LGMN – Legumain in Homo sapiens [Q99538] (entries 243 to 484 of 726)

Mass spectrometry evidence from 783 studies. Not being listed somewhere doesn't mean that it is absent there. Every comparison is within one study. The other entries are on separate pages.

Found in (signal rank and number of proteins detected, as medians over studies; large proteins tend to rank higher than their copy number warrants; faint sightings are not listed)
- hepatocyte spheroids — no. 1900 of 3100 (2 studies, 1900 to 2000)
- esophagus — no. 2600 of 5800 (3 studies, 1600 to 3900)
- Tig120 fibroblasts — no. 2000 of 3500 (1 study)
- KGN cells — no. 2300 of 4600 (2 studies, 2100 to 2600)
- P12-ICHIKAWA cells — no. 2000 of 3300 (1 study)
- SK-BR-3 cells — no. 2600 of 5700 (2 studies, 2100 to 3200)
- pancreatic stellate cells — no. 1800 of 2600 (2 studies, 640 to 3000)
- naive pluripotent stem cells — no. 2300 of 4300 (1 study)
- glioblastoma cells — no. 2100 of 3600 (5 studies, 990 to 4000)
- iPSC-derived neurons — no. 3000 of 7500 (4 studies, 1100 to 4000)
- RCC4 cells — no. 2800 of 6300 (1 study)
- BeWo b30 cells — no. 2200 of 4000 (1 study)
- DLD-1 cells — no. 2400 of 4600 (7 studies, 1500 to 4200)
- melanoma — no. 3000 of 7300 (3 studies, 2800 to 4600)
- urothelial tumor cells — no. 2200 of 3700 (1 study)
- Caco-2 cells (Homo sapiens with Severe acute respiratory syndrome coronavirus 2) — no. 3100 of 7400 (1 study)
- diffuse intrinsic pontine glioma cells — no. 2100 of 3300 (1 study)
- OE19 cells — no. 2000 of 3200 (1 study)
- JSQ-3 cells — no. 2000 of 3300 (1 study)
- HSMM-C3 cells — no. 2300 of 4100 (1 study)
- OVCAR-8 cells — no. 2900 of 6300 (2 studies, 2300 to 3400)
- monocyte-derived mature dendritic cells — no. 2200 of 3900 (1 study)
- ERα-CALUX cells — no. 2500 of 4700 (1 study)
- placenta barrier model — no. 3000 of 7000 (1 study)
- pancreatic islets — no. 2500 of 4700 (1 study)
- NCI-H1650 cells — no. 2100 of 3300 (1 study)
- MCF-7 cells — no. 3100 of 7300 (12 studies, middle half 2700 to 4600)
- OVCAR-3 cells — no. 3400 of 8700 (2 studies, 2900 to 4000)
- craniopharyngioma — no. 2200 of 3600 (1 study)
- neural stem cells — no. 3400 of 8400 (2 studies, 2300 to 4400)
- left ventricle — no. 2600 of 5000 (5 studies, 2300 to 2900)
- right atrium — no. 2700 of 5200 (2 studies, 2300 to 3000)
- left atrium — no. 2700 of 5300 (1 study)
- internal thoracic artery endothelial cells — no. 2000 of 3000 (1 study)
- NCI-H838 cells — no. 2100 of 3100 (1 study)
- primary hepatocytes — no. 2700 of 5400 (2 studies, 2100 to 3400)
- midbrain organoids — no. 3000 of 6300 (1 study)
- VCaP cells — no. 3200 of 7100 (1 study)
- HFFF2 cells — no. 3100 of 6700 (1 study)
- H9 embryonic stem cells — no. 2500 of 4600 (1 study)
- hepatocytes — no. 2600 of 4800 (4 studies, 1900 to 3100)
- HFF-1 cells (Homo sapiens with Human betaherpesvirus 5) — no. 2700 of 5100 (1 study)
- KM12C cells — no. 3100 of 6800 (1 study)
- pluripotent stem cells — no. 2900 of 5600 (1 study)
- cholangiocytes — no. 3300 of 7500 (1 study)
- pancreatic tumor epithelium — no. 2200 of 3200 (1 study)
- stratum corneum — no. 2300 of 3500 (1 study)
- jejunal enterocytes — no. 3000 of 6200 (1 study)
- LNCaP cells — no. 3000 of 6100 (6 studies, 1200 to 4100)
- U251 cells — no. 3100 of 6600 (2 studies, 2700 to 3600)
- ABC-1 cells — no. 2200 of 3300 (1 study)
- HEK293 cells — no. 3300 of 7000 (32 studies, middle half 2100 to 4300)
- H226 cells — no. 2200 of 3100 (1 study)
- BT-20 cells — no. 3500 of 8100 (1 study)
- ileum — no. 2300 of 3500 (1 study)
- HEK293T cells — no. 3200 of 6400 (21 studies, middle half 2100 to 3900)
- stem cell-derived cerebral organoids — no. 2900 of 5600 (1 study)
- OKF6/TERT1 cells — no. 2600 of 4100 (1 study)
- giant cell tumor of bone cells — no. 3300 of 7000 (1 study)
- C3A cells — no. 2400 of 3400 (1 study)
- NCI-H929 cells — no. 3700 of 8500 (1 study)
- kidney tubular epithelial cells — no. 3900 of 9200 (1 study)
- MelJuSo cells — no. 3300 of 6700 (1 study)
- HT-1080 cells — no. 3800 of 8900 (1 study)
- liver sinusoidal endothelial cells — no. 3300 of 6800 (1 study)
- HLE-B3 cells — no. 2800 of 4600 (1 study)
- Jurkat cells — no. 3300 of 6700 (6 studies, 2200 to 4900)
- heart left ventricle — no. 3000 of 5500 (3 studies, 1700 to 4900)
- trophectoderm-like cells — no. 3800 of 8600 (1 study)
- SK-OV-3 cells — no. 2700 of 4400 (2 studies, 2700 to 2800)
- luminal progenitor cells — no. 3100 of 5800 (1 study)
- SK-MEL-2 cells — no. 3700 of 8000 (1 study)
- 293T cells (Homo sapiens with Severe acute respiratory syndrome coronavirus 2) — no. 3600 of 7600 (1 study)
- thoracic aorta — no. 3400 of 6800 (1 study)
- WM239A cells — no. 3500 of 7200 (1 study)
- HCT116 cells — no. 3400 of 6700 (16 studies, middle half 2600 to 3900)
- Flp-In 293 cells — no. 3600 of 7700 (1 study)
- choroid plexus organoids — no. 3300 of 6300 (1 study)
- right atrial appendage — no. 2600 of 3900 (1 study)
- jejunal mucosa — no. 3400 of 6400 (1 study)
- induced neurons — no. 3700 of 7600 (3 studies, 3400 to 5800)
- SW620 cells — no. 3600 of 7300 (2 studies, 3200 to 4100)
- 293T cells — no. 3700 of 7600 (1 study)
- MDA-MB-231 cells — no. 3300 of 6000 (16 studies, middle half 2700 to 4000)
- cardiac organoids — no. 3100 of 5200 (2 studies, 2400 to 3800)
- frontal cortex — no. 2700 of 4100 (1 study)
- nasal epithelium ALI culture — no. 2800 of 4300 (1 study)
- DKFZ-BT66 cells — no. 3200 of 5700 (1 study)
- colon organoids — no. 3700 of 7500 (1 study)
- adrenal gland — no. 3400 of 6300 (3 studies, 1600 to 4200)
- U2OS cells — no. 3500 of 6500 (8 studies, middle half 2900 to 3900)
- bladder cancer cell lines — no. 3000 of 4900 (1 study)
- 2-cell embryo — no. 3400 of 6100 (1 study)
- NCI-H1975 cells — no. 3900 of 7900 (1 study)
- HT-29 cells — no. 4000 of 8300 (4 studies, 3300 to 4400)
- KM12 cells — no. 3600 of 6700 (1 study)
- nasal epithelium ALI culture (Homo sapiens with Severe acute respiratory syndrome coronavirus 2) — no. 2900 of 4300 (1 study)
- iPSC-derived neural cells — no. 4000 of 8300 (1 study)
- Capan-2 cells — no. 3100 of 4900 (1 study)
- prostate cancer organoids — no. 3700 of 7100 (1 study)
- SW480 cells — no. 3800 of 7400 (6 studies, 2500 to 4600)
- HFFF2 cells (Homo sapiens with Human betaherpesvirus 5) — no. 3700 of 6800 (1 study)
- interventricular septum — no. 3300 of 5400 (1 study)
- MIA PaCa-2 cells — no. 3500 of 6100 (5 studies, 2800 to 4900)
- Huh7 cells — no. 3800 of 7400 (9 studies, middle half 2700 to 4200)
- LPS141 cells — no. 3600 of 6600 (1 study)
- CD34+ bone marrow cells — no. 2800 of 4100 (1 study)
- dermal lymphatic endothelial cells — no. 3000 of 4600 (1 study)
- hepatic stellate cells — no. 3600 of 6400 (1 study)
- OV231 cells — no. 3800 of 7200 (1 study)
- SK-N-BE(2) cells — no. 3600 of 6600 (2 studies, 3500 to 3800)
- HFFF-TERT fibroblasts (Homo sapiens with Human betaherpesvirus 5) — no. 3500 of 6200 (1 study)
- NT2-D1 cells — no. 3100 of 4800 (1 study)
- A549 cells (Homo sapiens with Human adenovirus C serotype 5) — no. 3400 of 5600 (1 study)
- A2780 cells — no. 3900 of 7600 (2 studies, 3800 to 4100)
- Huh7 cells (Homo sapiens with Severe acute respiratory syndrome coronavirus 2) — no. 3900 of 7600 (1 study)
- granulosa cells — no. 3100 of 4600 (1 study)
- MDA-MB-468 cells — no. 4100 of 8200 (2 studies, 3600 to 4700)
- SK-MEL-239 cells — no. 3100 of 4700 (1 study)
- SUM159PT cells — no. 3900 of 7200 (1 study)
- fibroblasts (Homo sapiens with human cytomegalovirus) — no. 3700 of 6600 (1 study)
- MD55A3 cells — no. 4000 of 7700 (1 study)
- A375 cells — no. 3700 of 6400 (2 studies, 3300 to 4100)
- U-87 MG cells — no. 3300 of 5200 (2 studies, 2000 to 4600)
- pancreatic stroma — no. 3400 of 5300 (1 study)
- A549 cells — no. 3800 of 6900 (15 studies, middle half 3000 to 4200)
- PC-3 cells — no. 4000 of 7500 (5 studies, 2400 to 4800)
- RD cells — no. 4100 of 7700 (2 studies, 3000 to 5100)
- T47D cells — no. 3500 of 5600 (3 studies, 3200 to 4500)
- fibroblasts (Homo sapiens with Murine respirovirus) — no. 4000 of 7300 (1 study)
- OV81.2 cells — no. 3900 of 7200 (1 study)
- brain microvascular endothelial cells — no. 3800 of 6500 (2 studies, 3600 to 3900)
- H4 cells — no. 3400 of 5100 (1 study)
- LS174T cells — no. 3600 of 6000 (1 study)
- SH-SY5Y cells — no. 4100 of 7500 (9 studies, middle half 3800 to 4100)
- Flp-In T-REx 293 cells — no. 4300 of 8300 (1 study)
- HBEC3-KT cells — no. 3200 of 4600 (1 study)
- renal proximal tubular epithelial cells — no. 4100 of 7500 (1 study)
- ovarian clear cell carcinoma cells — no. 3700 of 6100 (1 study)
- cerebral organoids — no. 3500 of 5400 (1 study)
- SNU-387 cells — no. 3800 of 6300 (2 studies, 3300 to 4300)
- UM-UC-3 cells — no. 3400 of 5200 (1 study)
- pancreas — no. 3800 of 6300 (2 studies, 3700 to 3900)
- EGI-1 cells — no. 3700 of 5800 (1 study)
- SEM cells — no. 4400 of 8100 (1 study)
- HPNE cells — no. 3400 of 4900 (1 study)
- Panc-1 cells — no. 3700 of 5900 (5 studies, 1400 to 5900)
- organotypic epidermis — no. 4000 of 6700 (1 study)
- LM2 cells — no. 4100 of 7100 (1 study)
- DKFZ-BT40 cells — no. 3700 of 5600 (1 study)
- renal proximal tubular epithelial cells (Homo sapiens with BK polyomavirus) — no. 4300 of 7500 (1 study)
- A549 cells (Homo sapiens with Influenza B virus) — no. 3600 of 5300 (1 study)
- HaCaT cells — no. 4700 of 9000 (2 studies, 4400 to 5000)
- GP2d cells — no. 4000 of 6200 (1 study)
- BT-474 cells — no. 3800 of 5800 (4 studies, 3300 to 5300)
- IMR-90 cells — no. 4400 of 7500 (1 study)
- SK-MEL-28 cells — no. 5200 of 11000 (1 study)
- peripheral blood mononuclear cells — no. 4100 of 6500 (2 studies, 3900 to 4200)
- OECM-1 cells — no. 4100 of 6700 (1 study)
- SW1463 cells — no. 4800 of 8600 (1 study)
- MCF10A cells — no. 4400 of 7200 (5 studies, 2000 to 5000)
- SCaBER cells — no. 3800 of 5400 (1 study)
- A549 cells (Homo sapiens with Influenza A virus) — no. 4800 of 8600 (3 studies, 3800 to 5700)
- Ramos cells — no. 4200 of 6600 (1 study)
- MDA-MB-231-LM2 cells — no. 3900 of 5600 (1 study)
- GAMG cells — no. 4400 of 7000 (2 studies, 4200 to 4600)
- HFFF-TERT fibroblasts — no. 4400 of 6900 (2 studies, 3400 to 5300)
- BE(2)-C cells — no. 4600 of 7400 (1 study)
- HFFF-TERT fibroblasts (Homo sapiens with Vaccinia virus) — no. 4400 of 6900 (2 studies, 3600 to 5300)
- RKO cells — no. 4500 of 7000 (3 studies, 2900 to 4800)
- A549 cells (Homo sapiens with Simian adenovirus Y25 with Severe acute respiratory syndrome coronavirus 2) — no. 4300 of 6400 (1 study)
- urothelial cells — no. 4800 of 7500 (1 study)
- articular chondrocytes — no. 4700 of 7200 (1 study)
- BLM cells — no. 4900 of 7700 (1 study)
- NB1 cells — no. 5100 of 8300 (2 studies, 4600 to 5600)
- urothelial cells (Homo sapiens with BK polyomavirus) — no. 4900 of 7500 (1 study)
- QBI-293 cells — no. 4800 of 7000 (1 study)
- LX-2 cells — no. 5100 of 7300 (2 studies, 4900 to 5200)
- A-498 cells — no. 5100 of 7400 (1 study)
- NCI-H660 cells — no. 6000 of 9500 (1 study)
- 1321N1 cells — no. 7200 of 11000 (1 study)

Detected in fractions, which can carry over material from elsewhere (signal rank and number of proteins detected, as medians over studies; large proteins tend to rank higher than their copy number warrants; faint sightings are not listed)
- H3255 cells, culture medium — no. 8 of 840 (1 study)
- DiFi cells, supermeres — no. 36 of 1100 (2 studies, 26 to 46)
- AsPC-1 cells, culture medium — no. 46 of 1300 (1 study)
- HEK293 cells, culture medium — no. 50 of 1300 (1 study)
- colorectal cancer organoids, culture medium — no. 140 of 3700 (1 study)
- HEK293T cells, lysosomes — no. 130 of 2700 (1 study)
- NB-19 cells, culture medium — no. 71 of 750 (1 study)
- RKO cells, culture medium — no. 130 of 2200 (1 study)
- LoVo cells, culture medium — no. 140 of 2100 (1 study)
- Kelly cells, culture medium — no. 77 of 690 (1 study)
- hTERT-RPE1 cells, culture medium — no. 75 of 540 (1 study)
- H1975 cells, culture medium — no. 120 of 1200 (1 study)
- pancreatic ductal adenocarcinoma cells, secretome — no. 190 of 3100 (1 study)
- MHCC97L cells, culture medium — no. 120 of 1100 (1 study)
- HaCaT cells, culture medium — no. 120 of 1100 (1 study)
- KM12L4a cells, culture medium — no. 190 of 2700 (1 study)
- MIA PaCa-2 cells, culture medium — no. 190 of 2500 (3 studies, 39 to 240)
- SUIT-2 cells, culture medium — no. 170 of 1900 (1 study)
- BxPC-3 cells, culture medium — no. 210 of 2600 (1 study)
- HCC4006 cells, culture medium — no. 130 of 850 (1 study)
- A431 cells, culture medium — no. 150 of 1100 (1 study)
- circulating angiogenic cells, culture medium — no. 150 of 1100 (1 study)
- HT-29 cells, culture medium — no. 210 of 2200 (1 study)
- stem cells from human exfoliated deciduous teeth, culture medium — no. 220 of 2100 (1 study)
- HEK293T cells, culture medium — no. 200 of 1600 (1 study)
- LS1034 cells, culture medium — no. 390 of 5700 (1 study)
- pancreatic stellate cells, culture medium — no. 180 of 1100 (1 study)
- HCC4011 cells, culture medium — no. 150 of 850 (1 study)
- HBEC34-KT cells, culture medium — no. 370 of 5000 (1 study)
- SW1573 cells, culture medium — no. 170 of 970 (1 study)
- JEG-3 cells, extracellular vesicles (Homo sapiens with Zika virus) — no. 220 of 1600 (1 study)
- MDA-MB-231 cells, culture medium — no. 310 of 2700 (3 studies, 69 to 500)
- SW480 cells, culture medium — no. 360 of 3700 (2 studies, 310 to 410)
- adipose-derived mesenchymal stromal cells, culture medium — no. 190 of 880 (3 studies, 180 to 1200)
- HPDE H6c7 cells, culture medium — no. 140 of 510 (1 study)
- HUVEC, culture medium — no. 360 of 3100 (1 study)
- COLO 205 cells, culture medium — no. 310 of 2200 (1 study)
- JEG-3 cells, extracellular vesicles — no. 270 of 1600 (1 study)
- Man-13 embryonic stem cells, culture medium — no. 350 of 2300 (1 study)
- H2228 cells, culture medium — no. 270 of 1300 (1 study)
- pancreatic cancer cell lines, culture medium — no. 410 of 2900 (2 studies, 190 to 640)
- LoVo cells, extracellular vesicles — no. 340 of 2000 (1 study)
- seminal plasma, extracellular vesicles — no. 220 of 720 (1 study)
- HT-29 cells, extracellular vesicles — no. 410 of 2300 (1 study)
- HCC4018 cells, culture medium — no. 330 of 1500 (1 study)
- Caco-2 cells, culture medium — no. 410 of 2100 (2 studies, 280 to 530)
- MDA-MB-468 cells, culture medium — no. 460 of 2400 (1 study)
- ASC52telo cells, extracellular vesicles — no. 590 of 3700 (1 study)
- WI-26 fibroblasts, culture medium — no. 440 of 2000 (1 study)
- HNSCC cell lines, culture medium — no. 560 of 3000 (1 study)
- H522 cells, culture medium — no. 380 of 1300 (1 study)
- HPDE cells, culture medium — no. 480 of 2000 (1 study)
- A549 cells, culture medium — no. 580 of 2900 (2 studies, 160 to 1000)
- PANC-1 cells, culture medium — no. 440 of 1600 (3 studies, 41 to 480)
- HEK293T cells, mitochondria — no. 600 of 2800 (1 study)
- bone marrow mesenchymal stromal cells, culture medium — no. 500 of 1900 (1 study)
- pancreatic cancer cell lines, cell surface — no. 720 of 3600 (1 study)
- MCF-7 cells, extracellular vesicles — no. 530 of 2000 (1 study)
- HEK293T cells, SEC61b-positive ER membrane vesicles — no. 500 of 1700 (1 study)
- HCT116 cells, culture medium — no. 600 of 2400 (1 study)
- AMO-1 cells, cell surface — no. 730 of 3400 (1 study)